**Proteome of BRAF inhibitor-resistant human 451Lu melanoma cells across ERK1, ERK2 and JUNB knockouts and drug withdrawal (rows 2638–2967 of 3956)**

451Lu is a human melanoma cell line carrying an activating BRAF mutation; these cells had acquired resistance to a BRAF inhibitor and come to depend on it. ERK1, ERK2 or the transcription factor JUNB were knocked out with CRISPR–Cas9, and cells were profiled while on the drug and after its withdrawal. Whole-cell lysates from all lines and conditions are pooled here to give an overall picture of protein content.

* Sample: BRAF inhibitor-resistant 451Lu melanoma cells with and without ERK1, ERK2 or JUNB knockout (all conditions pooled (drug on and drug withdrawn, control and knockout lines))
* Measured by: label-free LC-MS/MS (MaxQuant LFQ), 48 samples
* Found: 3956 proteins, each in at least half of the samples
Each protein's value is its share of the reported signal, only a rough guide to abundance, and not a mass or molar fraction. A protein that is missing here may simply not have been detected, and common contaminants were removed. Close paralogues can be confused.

| Rank | Gene | Name | Abundance (ppm) | Seen in |
| --- | --- | --- | --- | --- |
| 2638 | TOX4 | TOX high mobility group box family member 4 | 29 | 48/48 |
| 2639 | ADD1 | Alpha-adducin | 29 | 48/48 |
| 2640 | TBC1D10B | TBC1 domain family member 10B | 29 | 48/48 |
| 2641 | EIF2D | Eukaryotic translation initiation factor 2D | 29 | 48/48 |
| 2642 | PPM1A | Protein phosphatase 1A | 29 | 48/48 |
| 2643 | PTPN23 | Tyrosine-protein phosphatase non-receptor type 23 | 29 | 48/48 |
| 2644 | SORL1 | Sortilin-related receptor | 29 | 40/48 |
| 2645 | C6orf120 | UPF0669 protein C6orf120 | 29 | 34/48 |
| 2646 | ARHGEF7 | Rho guanine nucleotide exchange factor 7 | 29 | 48/48 |
| 2647 | TMEM205 | Transmembrane protein 205 | 29 | 35/48 |
| 2648 | CTR9 | RNA polymerase-associated protein CTR9 homolog | 29 | 48/48 |
| 2649 | SNRPG/SNRPGP15 | Small nuclear ribonucleoprotein G | 29 | 25/48 |
| 2650 | PSMD9 | 26S proteasome non-ATPase regulatory subunit 9 | 29 | 48/48 |
| 2651 | HECTD1 | E3 ubiquitin-protein ligase HECTD1 | 29 | 48/48 |
| 2652 | IDI1 | Isopentenyl-diphosphate Delta-isomerase 1 | 29 | 46/48 |
| 2653 | HOMER3 | Homer protein homolog 3 | 29 | 48/48 |
| 2654 | C2CD5 | C2 domain-containing protein 5 | 29 | 48/48 |
| 2655 | TBC1D23 | TBC1 domain family member 23 | 28 | 48/48 |
| 2656 | MAK16 | Protein MAK16 homolog | 28 | 38/48 |
| 2657 | PEG10 | Retrotransposon-derived protein PEG10 | 28 | 48/48 |
| 2658 | PHF6 | PHD finger protein 6 | 28 | 48/48 |
| 2659 | MGMT | Methylated-DNA--protein-cysteine methyltransferase | 28 | 41/48 |
| 2660 | METTL1 | tRNA (guanine-N(7)-)-methyltransferase | 28 | 43/48 |
| 2661 | SUPV3L1 | ATP-dependent RNA helicase SUPV3L1, mitochondrial | 28 | 46/48 |
| 2662 | PNPO | Pyridoxine-5'-phosphate oxidase | 28 | 44/48 |
| 2663 | KIF2A | Kinesin-like protein KIF2A | 28 | 48/48 |
| 2664 | INTS7 | Integrator complex subunit 7 | 28 | 48/48 |
| 2665 | PYCARD | Apoptosis-associated speck-like protein containing a CARD | 28 | 37/48 |
| 2666 | SGTA | Small glutamine-rich tetratricopeptide repeat-containing protein alpha | 28 | 45/48 |
| 2667 | NUP58 | Nucleoporin p58/p45 | 28 | 47/48 |
| 2668 | DLG1 | Disks large homolog 1 | 28 | 44/48 |
| 2669 | MVD | Diphosphomevalonate decarboxylase | 28 | 36/48 |
| 2670 | MORF4L1 | Mortality factor 4-like protein 1 | 28 | 47/48 |
| 2671 | MIF | Macrophage migration inhibitory factor | 28 | 28/48 |
| 2672 | CEP43 | Centrosomal protein 43 | 28 | 47/48 |
| 2673 | AIDA | Axin interactor, dorsalization-associated protein | 28 | 48/48 |
| 2674 | PIGK | GPI-anchor transamidase | 28 | 47/48 |
| 2675 | ZNF598 | E3 ubiquitin-protein ligase ZNF598 | 28 | 46/48 |
| 2676 | LEMD3 | Inner nuclear membrane protein Man1 | 28 | 48/48 |
| 2677 | DHODH | Dihydroorotate dehydrogenase (quinone), mitochondrial | 28 | 46/48 |
| 2678 | ADGRE5 | Adhesion G protein-coupled receptor E5 | 28 | 41/48 |
| 2679 | TBC1D22A | TBC1 domain family member 22A | 28 | 47/48 |
| 2680 | NFKB1 | Nuclear factor NF-kappa-B p105 subunit | 28 | 25/48 |
| 2681 | PPP2R1B | Serine/threonine-protein phosphatase 2A 65 kDa regulatory subunit A beta isoform | 28 | 44/48 |
| 2682 | HNRNPH2 | Heterogeneous nuclear ribonucleoprotein H2 | 28 | 44/48 |
| 2683 | SRA1 | Steroid receptor RNA activator 1 | 28 | 46/48 |
| 2684 | IPO8 | Importin-8 | 28 | 48/48 |
| 2685 | CCDC137 | Coiled-coil domain-containing protein 137 | 28 | 44/48 |
| 2686 | NDUFB5 | NADH dehydrogenase [ubiquinone] 1 beta subcomplex subunit 5, mitochondrial | 28 | 33/48 |
| 2687 | RLBP1 | Retinaldehyde-binding protein 1 | 28 | 27/48 |
| 2688 | NCAPG2 | Condensin-2 complex subunit G2 | 28 | 47/48 |
| 2689 | PCLAF | PCNA-associated factor | 28 | 43/48 |
| 2690 | OCIAD1 | OCIA domain-containing protein 1 | 27 | 48/48 |
| 2691 | RFX1 | MHC class II regulatory factor RFX1 | 27 | 47/48 |
| 2692 | ACOT8 | Acyl-coenzyme A thioesterase 8 | 27 | 46/48 |
| 2693 | NOL7 | U3 small nucleolar RNA-associated protein NOL7 | 27 | 48/48 |
| 2694 | PAXIP1 | PAX-interacting protein 1 | 27 | 46/48 |
| 2695 | TANC1 | Protein TANC1 | 27 | 48/48 |
| 2696 | TIMM29 | Mitochondrial import inner membrane translocase subunit Tim29 | 27 | 48/48 |
| 2697 | WIPF1 | WAS/WASL-interacting protein family member 1 | 27 | 45/48 |
| 2698 | NDRG3 | Protein NDRG3 | 27 | 47/48 |
| 2699 | PRCP | Lysosomal Pro-X carboxypeptidase | 27 | 48/48 |
| 2700 | USP19 | Ubiquitin carboxyl-terminal hydrolase 19 | 27 | 48/48 |
| 2701 | VAC14 | Protein VAC14 homolog | 27 | 47/48 |
| 2702 | CBX4 | E3 SUMO-protein ligase CBX4 | 27 | 43/48 |
| 2703 | PAAF1 | Proteasomal ATPase-associated factor 1 | 27 | 29/48 |
| 2704 | POLR1F | DNA-directed RNA polymerase I subunit RPA43 | 27 | 47/48 |
| 2705 | PUS1 | Pseudouridylate synthase 1 homolog | 27 | 39/48 |
| 2706 | POLR1B | DNA-directed RNA polymerase I subunit RPA2 | 27 | 42/48 |
| 2707 | GOPC | Golgi-associated PDZ and coiled-coil motif-containing protein | 27 | 45/48 |
| 2708 | CSNK2A2 | Casein kinase II subunit alpha' | 27 | 48/48 |
| 2709 | IL1RAP | Interleukin-1 receptor accessory protein | 27 | 41/48 |
| 2710 | FKBP14 | Peptidyl-prolyl cis-trans isomerase FKBP14 | 27 | 43/48 |
| 2711 | CC2D1A | Coiled-coil and C2 domain-containing protein 1A | 27 | 48/48 |
| 2712 | MRPL44 | Large ribosomal subunit protein mL44 | 27 | 48/48 |
| 2713 | ZNF800 | Zinc finger protein 800 | 27 | 41/48 |
| 2714 | GTF2F2 | General transcription factor IIF subunit 2 | 27 | 47/48 |
| 2715 | CUSTOS | Protein CUSTOS | 27 | 48/48 |
| 2716 | SDC4 | Syndecan-4 | 27 | 46/48 |
| 2717 | RAP1GDS1 | Rap1 GTPase-GDP dissociation stimulator 1 | 27 | 42/48 |
| 2718 | RBM26 | RNA-binding protein 26 | 27 | 48/48 |
| 2719 | PPIL4 | Peptidyl-prolyl cis-trans isomerase-like 4 | 27 | 41/48 |
| 2720 | TRMU | Mitochondrial tRNA-specific 2-thiouridylase 1 | 27 | 45/48 |
| 2721 | ANKLE2 | Ankyrin repeat and LEM domain-containing protein 2 | 27 | 47/48 |
| 2722 | LIMS1 | LIM and senescent cell antigen-like-containing domain protein 1 | 27 | 47/48 |
| 2723 | NDUFS7 | NADH dehydrogenase [ubiquinone] iron-sulfur protein 7, mitochondrial | 27 | 38/48 |
| 2724 | PPP4C | Serine/threonine-protein phosphatase 4 catalytic subunit | 27 | 47/48 |
| 2725 | EMC8 | ER membrane protein complex subunit 8 | 27 | 44/48 |
| 2726 | OTUD6B | Deubiquitinase OTUD6B | 27 | 43/48 |
| 2727 | SMPD4 | Sphingomyelin phosphodiesterase 4 | 27 | 38/48 |
| 2728 | VPS33A | Vacuolar protein sorting-associated protein 33A | 27 | 46/48 |
| 2729 | GATC | Glutamyl-tRNA(Gln) amidotransferase subunit C, mitochondrial | 27 | 44/48 |
| 2730 | FAM83H | Protein FAM83H | 27 | 44/48 |
| 2731 | PYM1 | Partner of Y14 and mago | 27 | 46/48 |
| 2732 | LTN1 | E3 ubiquitin-protein ligase listerin | 27 | 48/48 |
| 2733 | ASF1A | Histone chaperone ASF1A | 27 | 45/48 |
| 2734 | TEX10 | Testis-expressed protein 10 | 26 | 37/48 |
| 2735 | ARMCX3 | Armadillo repeat-containing X-linked protein 3 | 26 | 48/48 |
| 2736 | KIF4A | Chromosome-associated kinesin KIF4A | 26 | 41/48 |
| 2737 | CLPTM1L | Lipid scramblase CLPTM1L | 26 | 46/48 |
| 2738 | ERAP1 | Endoplasmic reticulum aminopeptidase 1 | 26 | 44/48 |
| 2739 | OSBPL11 | Oxysterol-binding protein-related protein 11 | 26 | 47/48 |
| 2740 | ABCD3 | ATP-binding cassette sub-family D member 3 | 26 | 47/48 |
| 2741 | PRPF38A | Pre-mRNA-splicing factor 38A | 26 | 47/48 |
| 2742 | ASPSCR1 | Tether containing UBX domain for GLUT4 | 26 | 48/48 |
| 2743 | FIS1 | Mitochondrial fission 1 protein | 26 | 27/48 |
| 2744 | SLC5A3 | Sodium/myo-inositol cotransporter | 26 | 38/48 |
| 2745 | NAA25 | N-alpha-acetyltransferase 25, NatB auxiliary subunit | 26 | 48/48 |
| 2746 | RPP25 | Ribonuclease P protein subunit p25 | 26 | 46/48 |
| 2747 | CACTIN | Splicing factor Cactin | 26 | 44/48 |
| 2748 | IRGQ | Immunity-related GTPase family Q protein | 26 | 47/48 |
| 2749 | NCK1 | SH2/SH3 adapter protein NCK1 | 26 | 48/48 |
| 2750 | MOB1A/MOB1B | MOB kinase activator 1A | 26 | 42/48 |
| 2751 | MACROD1 | ADP-ribose glycohydrolase MACROD1 | 26 | 42/48 |
| 2752 | GTF2H1 | General transcription factor IIH subunit 1 | 26 | 35/48 |
| 2753 | PHC2 | Polyhomeotic-like protein 2 | 26 | 45/48 |
| 2754 | CCDC88A | Girdin | 26 | 46/48 |
| 2755 | NELFE | Negative elongation factor E | 26 | 48/48 |
| 2756 | HSPBP1 | Hsp70-binding protein 1 | 26 | 48/48 |
| 2757 | PSMA6 | Proteasome subunit alpha type-6 | 26 | 42/48 |
| 2758 | PPP6R1 | Serine/threonine-protein phosphatase 6 regulatory subunit 1 | 26 | 48/48 |
| 2759 | TMEM70 | Transmembrane protein 70, mitochondrial | 26 | 42/48 |
| 2760 | SFT2D3 | Vesicle transport protein SFT2C | 26 | 48/48 |
| 2761 | CDKN2AIP | CDKN2A-interacting protein | 26 | 48/48 |
| 2762 | IDE | Insulin-degrading enzyme | 26 | 48/48 |
| 2763 | WASHC2A | WASH complex subunit 2A | 26 | 48/48 |
| 2764 | ADD3 | Gamma-adducin | 26 | 47/48 |
| 2765 | EOGT | EGF domain-specific O-linked N-acetylglucosamine transferase | 26 | 43/48 |
| 2766 | RPL37A/RPL37AP8 | Large ribosomal subunit protein eL43 | 26 | 40/48 |
| 2767 | LRP1 | Prolow-density lipoprotein receptor-related protein 1 | 26 | 43/48 |
| 2768 | MBD3 | Methyl-CpG-binding domain protein 3 | 26 | 48/48 |
| 2769 | NHERF2 | Na(+)/H(+) exchange regulatory cofactor NHE-RF2 | 26 | 46/48 |
| 2770 | NVL | Nuclear valosin-containing protein-like | 26 | 47/48 |
| 2771 | GZF1 | GDNF-inducible zinc finger protein 1 | 26 | 48/48 |
| 2772 | PAPOLA | Poly(A) polymerase alpha | 26 | 48/48 |
| 2773 | CDC40 | Pre-mRNA-processing factor 17 | 25 | 48/48 |
| 2774 | INTS6 | Integrator complex subunit 6 | 25 | 48/48 |
| 2775 | CNPY3 | Protein canopy homolog 3 | 25 | 36/48 |
| 2776 | ILKAP | Integrin-linked kinase-associated serine/threonine phosphatase 2C | 25 | 41/48 |
| 2777 | MT-ATP8 | ATP synthase F(0) complex subunit 8 | 25 | 41/48 |
| 2778 | NECAP1 | Adaptin ear-binding coat-associated protein 1 | 25 | 47/48 |
| 2779 | GPD1L | Glycerol-3-phosphate dehydrogenase 1-like protein | 25 | 44/48 |
| 2780 | PARS2 | Probable proline--tRNA ligase, mitochondrial | 25 | 42/48 |
| 2781 | CMTR1 | Cap-specific mRNA (nucleoside-2'-O-)-methyltransferase 1 | 25 | 48/48 |
| 2782 | RRP8 | Ribosomal RNA-processing protein 8 | 25 | 34/48 |
| 2783 | GPAT4 | Glycerol-3-phosphate acyltransferase 4 | 25 | 38/48 |
| 2784 | SLC12A4 | Solute carrier family 12 member 4 | 25 | 31/48 |
| 2785 | RPP30 | Ribonuclease P protein subunit p30 | 25 | 47/48 |
| 2786 | ASCC3 | Activating signal cointegrator 1 complex subunit 3 | 25 | 45/48 |
| 2787 | ARID4B | AT-rich interactive domain-containing protein 4B | 25 | 47/48 |
| 2788 | NEU1 | Sialidase-1 | 25 | 46/48 |
| 2789 | IMP3 | U3 small nucleolar ribonucleoprotein protein IMP3 | 25 | 45/48 |
| 2790 | SBF1 | Myotubularin-related protein 5 | 25 | 47/48 |
| 2791 | MPHOSPH6 | M-phase phosphoprotein 6 | 25 | 46/48 |
| 2792 | TMEM209 | Transmembrane protein 209 | 25 | 43/48 |
| 2793 | CAPN1 | Calpain-1 catalytic subunit | 25 | 47/48 |
| 2794 | KNL1 | Outer kinetochore KNL1 complex subunit KNL1 | 25 | 38/48 |
| 2795 | MRPL14 | Large ribosomal subunit protein uL14m | 25 | 43/48 |
| 2796 | POGLUT3 | Protein O-glucosyltransferase 3 | 25 | 48/48 |
| 2797 | HDGFL3 | Hepatoma-derived growth factor-related protein 3 | 25 | 47/48 |
| 2798 | DGAT1 | Diacylglycerol O-acyltransferase 1 | 25 | 35/48 |
| 2799 | MICALL1 | MICAL-like protein 1 | 25 | 48/48 |
| 2800 | RB1CC1 | RB1-inducible coiled-coil protein 1 | 25 | 44/48 |
| 2801 | SCYL2 | SCY1-like protein 2 | 25 | 40/48 |
| 2802 | TIMM17A | Mitochondrial import inner membrane translocase subunit Tim17-A | 25 | 45/48 |
| 2803 | PREX1 | Phosphatidylinositol 3,4,5-trisphosphate-dependent Rac exchanger 1 protein | 25 | 48/48 |
| 2804 | DHTKD1 | 2-oxoadipate dehydrogenase complex component E1 | 25 | 48/48 |
| 2805 | BCL7C | B-cell CLL/lymphoma 7 protein family member C | 25 | 46/48 |
| 2806 | NCOA2 | Nuclear receptor coactivator 2 | 25 | 36/48 |
| 2807 | SCRN1 | Secernin-1 | 25 | 38/48 |
| 2808 | CELF1 | CUGBP Elav-like family member 1 | 25 | 27/48 |
| 2809 | MRPL42 | Large ribosomal subunit protein mL42 | 25 | 40/48 |
| 2810 | PPP4R3B | Serine/threonine-protein phosphatase 4 regulatory subunit 3B | 25 | 45/48 |
| 2811 | HSPA14 | Heat shock 70 kDa protein 14 | 25 | 48/48 |
| 2812 | NDUFB3 | NADH dehydrogenase [ubiquinone] 1 beta subcomplex subunit 3 | 25 | 44/48 |
| 2813 | GTF3C2 | General transcription factor 3C polypeptide 2 | 25 | 46/48 |
| 2814 | SHMT1 | Serine hydroxymethyltransferase, cytosolic | 25 | 47/48 |
| 2815 | CPSF4 | Cleavage and polyadenylation specificity factor subunit 4 | 25 | 40/48 |
| 2816 | MRPS33 | Small ribosomal subunit protein mS33 | 25 | 47/48 |
| 2817 | ANAPC7 | Anaphase-promoting complex subunit 7 | 25 | 42/48 |
| 2818 | BRD8 | Bromodomain-containing protein 8 | 25 | 42/48 |
| 2819 | RUFY1 | RUN and FYVE domain-containing protein 1 | 25 | 48/48 |
| 2820 | FARP2 | FERM, ARHGEF and pleckstrin domain-containing protein 2 | 25 | 41/48 |
| 2821 | MRPS12 | Small ribosomal subunit protein uS12m | 25 | 42/48 |
| 2822 | KIAA1671 | Uncharacterized protein KIAA1671 | 24 | 40/48 |
| 2823 | SERINC1 | Serine incorporator 1 | 24 | 44/48 |
| 2824 | HMGA2 | High mobility group protein HMGI-C | 24 | 46/48 |
| 2825 | KIF22 | Kinesin-like protein KIF22 | 24 | 40/48 |
| 2826 | LMAN2L | VIP36-like protein | 24 | 40/48 |
| 2827 | MTERF4 | Transcription termination factor 4, mitochondrial | 24 | 27/48 |
| 2828 | HERC2 | E3 ubiquitin-protein ligase HERC2 | 24 | 42/48 |
| 2829 | POLR3H | DNA-directed RNA polymerase III subunit RPC8 | 24 | 43/48 |
| 2830 | CLASP2 | CLIP-associating protein 2 | 24 | 48/48 |
| 2831 | NOL8 | Nucleolar protein 8 | 24 | 47/48 |
| 2832 | RAB22A | Ras-related protein Rab-22A | 24 | 46/48 |
| 2833 | ENSA | Alpha-endosulfine | 24 | 45/48 |
| 2834 | CHCHD4 | Mitochondrial intermembrane space import and assembly protein 40 | 24 | 42/48 |
| 2835 | LSM4 | U6 snRNA-associated Sm-like protein LSm4 | 24 | 47/48 |
| 2836 | SREK1 | Splicing regulatory glutamine/lysine-rich protein 1 | 24 | 41/48 |
| 2837 | CTSK | Cathepsin K | 24 | 35/48 |
| 2838 | COQ9 | Ubiquinone biosynthesis protein COQ9, mitochondrial | 24 | 47/48 |
| 2839 | CIP2A | Protein CIP2A | 24 | 44/48 |
| 2840 | PRR14L | Protein PRR14L | 24 | 40/48 |
| 2841 | HLTF | Helicase-like transcription factor | 24 | 46/48 |
| 2842 | CUL5 | Cullin-5 | 24 | 47/48 |
| 2843 | TMEM33 | Transmembrane protein 33 | 24 | 34/48 |
| 2844 | RAB5A | Ras-related protein Rab-5A | 24 | 45/48 |
| 2845 | SEPHS1 | Selenide, water dikinase 1 | 24 | 48/48 |
| 2846 | TAF4 | Transcription initiation factor TFIID subunit 4 | 24 | 47/48 |
| 2847 | PCCB | Propionyl-CoA carboxylase beta chain, mitochondrial | 24 | 45/48 |
| 2848 | GNA11 | Guanine nucleotide-binding protein subunit alpha-11 | 24 | 38/48 |
| 2849 | SPATS2 | Spermatogenesis-associated serine-rich protein 2 | 24 | 47/48 |
| 2850 | MYG1 | MYG1 exonuclease | 24 | 41/48 |
| 2851 | USP24 | Ubiquitin carboxyl-terminal hydrolase 24 | 24 | 46/48 |
| 2852 | PSMB4 | Proteasome subunit beta type-4 | 24 | 43/48 |
| 2853 | KIF21A | Kinesin-like protein KIF21A | 24 | 46/48 |
| 2854 | INTS8 | Integrator complex subunit 8 | 24 | 42/48 |
| 2855 | CABIN1 | Calcineurin-binding protein cabin-1 | 24 | 45/48 |
| 2856 | NACC1 | Nucleus accumbens-associated protein 1 | 24 | 47/48 |
| 2857 | PPAT | Amidophosphoribosyltransferase | 24 | 43/48 |
| 2858 | ABHD12 | Lysophosphatidylserine lipase ABHD12 | 24 | 47/48 |
| 2859 | MXRA7 | Matrix-remodeling-associated protein 7 | 24 | 43/48 |
| 2860 | PPP5C | Serine/threonine-protein phosphatase 5 | 24 | 47/48 |
| 2861 | POLR2G | DNA-directed RNA polymerase II subunit RPB7 | 24 | 44/48 |
| 2862 | TRIM56 | E3 ubiquitin-protein ligase TRIM56 | 24 | 48/48 |
| 2863 | PMM1 | Phosphomannomutase 1 | 24 | 45/48 |
| 2864 | HCCS | Holocytochrome c-type synthase | 24 | 44/48 |
| 2865 | CHTF18 | Chromosome transmission fidelity protein 18 homolog | 24 | 47/48 |
| 2866 | UBAP2 | Ubiquitin-associated protein 2 | 24 | 48/48 |
| 2867 | RSL24D1 | Probable ribosome biogenesis protein RLP24 | 24 | 46/48 |
| 2868 | ECE1 | Endothelin-converting enzyme 1 | 24 | 45/48 |
| 2869 | HAX1 | HCLS1-associated protein X-1 | 23 | 47/48 |
| 2870 | DNPH1 | 5-hydroxymethyl-dUMP N-hydrolase | 23 | 44/48 |
| 2871 | NOP9 | Nucleolar protein 9 | 23 | 40/48 |
| 2872 | PIP4P2 | Type 2 phosphatidylinositol 4,5-bisphosphate 4-phosphatase | 23 | 47/48 |
| 2873 | POLD3 | DNA polymerase delta subunit 3 | 23 | 42/48 |
| 2874 | PRPS2 | Ribose-phosphate pyrophosphokinase 2 | 23 | 46/48 |
| 2875 | GIT1 | ARF GTPase-activating protein GIT1 | 23 | 29/48 |
| 2876 | OS9 | Protein OS-9 | 23 | 47/48 |
| 2877 | ABI2 | Abl interactor 2 | 23 | 45/48 |
| 2878 | LRP12 | Low-density lipoprotein receptor-related protein 12 | 23 | 25/48 |
| 2879 | NADSYN1 | Glutamine-dependent NAD(+) synthetase | 23 | 45/48 |
| 2880 | ZMYM4 | Zinc finger MYM-type protein 4 | 23 | 48/48 |
| 2881 | KIN | DNA/RNA-binding protein KIN17 | 23 | 48/48 |
| 2882 | NCAPH2 | Condensin-2 complex subunit H2 | 23 | 41/48 |
| 2883 | VTA1 | Vacuolar protein sorting-associated protein VTA1 homolog | 23 | 41/48 |
| 2884 | KIF1B | Kinesin-like protein KIF1B | 23 | 41/48 |
| 2885 | UBFD1 | Ubiquitin domain-containing protein UBFD1 | 23 | 48/48 |
| 2886 | EPN1 | Epsin-1 | 23 | 48/48 |
| 2887 | EIF4E2 | Eukaryotic translation initiation factor 4E type 2 | 23 | 47/48 |
| 2888 | BCKDHA | 2-oxoisovalerate dehydrogenase subunit alpha, mitochondrial | 23 | 44/48 |
| 2889 | TERF2IP | Telomeric repeat-binding factor 2-interacting protein 1 | 23 | 44/48 |
| 2890 | NDUFAF3 | NADH dehydrogenase [ubiquinone] 1 alpha subcomplex assembly factor 3 | 23 | 36/48 |
| 2891 | COA4 | Cytochrome c oxidase assembly factor 4 homolog, mitochondrial | 23 | 43/48 |
| 2892 | SDE2 | Splicing regulator SDE2 | 23 | 47/48 |
| 2893 | SEZ6L2 | Seizure 6-like protein 2 | 23 | 40/48 |
| 2894 | SATB2 | DNA-binding protein SATB2 | 23 | 44/48 |
| 2895 | FLYWCH2 | FLYWCH family member 2 | 23 | 42/48 |
| 2896 | EXOSC3 | Exosome complex component RRP40 | 23 | 39/48 |
| 2897 | MPG | DNA-3-methyladenine glycosylase | 23 | 46/48 |
| 2898 | SZRD1 | SUZ RNA-binding domain-containing | 23 | 35/48 |
| 2899 | STX18 | Syntaxin-18 | 23 | 44/48 |
| 2900 | EDC3 | Enhancer of mRNA-decapping protein 3 | 23 | 48/48 |
| 2901 | CHD7 | Chromodomain-helicase-DNA-binding protein 7 | 23 | 40/48 |
| 2902 | CPM | Carboxypeptidase M | 23 | 35/48 |
| 2903 | PAFAH1B3 | Platelet-activating factor acetylhydrolase IB subunit alpha1 | 23 | 39/48 |
| 2904 | DGLUCY | D-glutamate cyclase, mitochondrial | 23 | 46/48 |
| 2905 | PREPL | Prolyl endopeptidase-like | 23 | 48/48 |
| 2906 | CYP7B1 | Cytochrome P450 7B1 | 23 | 39/48 |
| 2907 | DCAF1 | DDB1- and CUL4-associated factor 1 | 23 | 45/48 |
| 2908 | MYO7A | Unconventional myosin-VIIa | 23 | 40/48 |
| 2909 | IMP4 | U3 small nucleolar ribonucleoprotein protein IMP4 | 23 | 46/48 |
| 2910 | TMEM126A | Transmembrane protein 126A | 22 | 35/48 |
| 2911 | PLCB3 | 1-phosphatidylinositol 4,5-bisphosphate phosphodiesterase beta-3 | 22 | 47/48 |
| 2912 | MICAL3 | [F-actin]-monooxygenase MICAL3 | 22 | 44/48 |
| 2913 | JAK1 | Tyrosine-protein kinase JAK1 | 22 | 43/48 |
| 2914 | FAF1 | FAS-associated factor 1 | 22 | 47/48 |
| 2915 | TCF20 | Transcription factor 20 | 22 | 48/48 |
| 2916 | ANKRD27 | Ankyrin repeat domain-containing protein 27 | 22 | 46/48 |
| 2917 | CERT1 | Ceramide transfer protein | 22 | 48/48 |
| 2918 | ANKHD1 | Ankyrin repeat and KH domain-containing protein 1 | 22 | 47/48 |
| 2919 | RAB6B | Ras-related protein Rab-6B | 22 | 31/48 |
| 2920 | SNX4 | Sorting nexin-4 | 22 | 45/48 |
| 2921 | ITPR2 | Inositol 1,4,5-trisphosphate-gated calcium channel ITPR2 | 22 | 40/48 |
| 2922 | MYO9B | Unconventional myosin-IXb | 22 | 43/48 |
| 2923 | DPYSL3 | Dihydropyrimidinase-related protein 3 | 22 | 36/48 |
| 2924 | ZNRD2 | Protein ZNRD2 | 22 | 42/48 |
| 2925 | STAG2 | Cohesin subunit SA-2 | 22 | 45/48 |
| 2926 | SAMHD1 | Deoxynucleoside triphosphate triphosphohydrolase SAMHD1 | 22 | 41/48 |
| 2927 | MPRIP | Myosin phosphatase Rho-interacting protein | 22 | 48/48 |
| 2928 | KPNA6/KPNA5 | Importin subunit alpha-7 | 22 | 39/48 |
| 2929 | ITCH | E3 ubiquitin-protein ligase Itchy homolog | 22 | 46/48 |
| 2930 | RBBP9 | Serine hydrolase RBBP9 | 22 | 45/48 |
| 2931 | AIF1L | Allograft inflammatory factor 1-like | 22 | 37/48 |
| 2932 | APOBEC3B | DNA dC->dU-editing enzyme APOBEC-3B | 22 | 38/48 |
| 2933 | LLGL1 | Lethal(2) giant larvae protein homolog 1 | 22 | 47/48 |
| 2934 | BICD2 | Protein bicaudal D homolog 2 | 22 | 48/48 |
| 2935 | TMEM9 | Proton-transporting V-type ATPase complex assembly regulator TMEM9 | 22 | 45/48 |
| 2936 | NDUFAF4 | NADH dehydrogenase [ubiquinone] 1 alpha subcomplex assembly factor 4 | 22 | 46/48 |
| 2937 | NIPBL | Nipped-B-like protein | 22 | 48/48 |
| 2938 | LSM14A | Protein LSM14 homolog A | 22 | 45/48 |
| 2939 | TAF2 | Transcription initiation factor TFIID subunit 2 | 22 | 46/48 |
| 2940 | LAMA4 | Laminin subunit alpha-4 | 22 | 38/48 |
| 2941 | PTDSS2 | Phosphatidylserine synthase 2 | 22 | 45/48 |
| 2942 | FNBP1L | Formin-binding protein 1-like | 22 | 47/48 |
| 2943 | TP53RK | EKC/KEOPS complex subunit TP53RK | 22 | 47/48 |
| 2944 | NSD3 | Histone-lysine N-methyltransferase NSD3 | 22 | 46/48 |
| 2945 | LSM1 | U6 snRNA-associated Sm-like protein LSm1 | 22 | 48/48 |
| 2946 | PSMG2 | Proteasome assembly chaperone 2 | 22 | 45/48 |
| 2947 | TES | Testin | 22 | 37/48 |
| 2948 | ROCK1 | Rho-associated protein kinase 1 | 22 | 47/48 |
| 2949 | VMA12 | Vacuolar ATPase assembly protein VMA12 | 22 | 40/48 |
| 2950 | SAP30BP | SAP30-binding protein | 22 | 43/48 |
| 2951 | GNPTAB | N-acetylglucosamine-1-phosphotransferase subunits alpha/beta | 22 | 39/48 |
| 2952 | SNX30 | Sorting nexin-30 | 22 | 43/48 |
| 2953 | ARHGAP21 | Rho GTPase-activating protein 21 | 22 | 29/48 |
| 2954 | DCTD | Deoxycytidylate deaminase | 22 | 39/48 |
| 2955 | KIFC1 | Kinesin-like protein KIFC1 | 22 | 44/48 |
| 2956 | PCGF2 | Polycomb group RING finger protein 2 | 22 | 39/48 |
| 2957 | MTFP1 | Mitochondrial fission process protein 1 | 22 | 41/48 |
| 2958 | UPF2 | Regulator of nonsense transcripts 2 | 22 | 45/48 |
| 2959 | SPOUT1 | 28S rRNA (uridine-N(3))-methyltransferase | 22 | 48/48 |
| 2960 | SHCBP1 | SHC SH2 domain-binding protein 1 | 22 | 42/48 |
| 2961 | NUDT16L1 | Tudor-interacting repair regulator protein | 22 | 37/48 |
| 2962 | CC2D1B | Coiled-coil and C2 domain-containing protein 1B | 21 | 47/48 |
| 2963 | AAR2 | Protein AAR2 homolog | 21 | 42/48 |
| 2964 | DUS3L | tRNA-dihydrouridine(47) synthase [NAD(P)(+)]-like | 21 | 48/48 |
| 2965 | BCKDHB | 2-oxoisovalerate dehydrogenase subunit beta, mitochondrial | 21 | 36/48 |
| 2966 | TRA2A | Transformer-2 protein homolog alpha | 21 | 46/48 |
| 2967 | CCDC22 | Coiled-coil domain-containing protein 22 | 21 | 46/48 |